Xenopus tropicalis acadsb, Acyl-CoA dehydrogenase short/branched chain [F6VPL3]

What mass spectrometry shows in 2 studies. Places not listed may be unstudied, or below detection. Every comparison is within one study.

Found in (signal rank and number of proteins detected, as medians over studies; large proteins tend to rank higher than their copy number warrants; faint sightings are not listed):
embryo: no. 800 of 1900 (1 study)
toe tip: no. 1400 of 2300 (1 study)
toe tip with claw: no. 1400 of 2100 (1 study)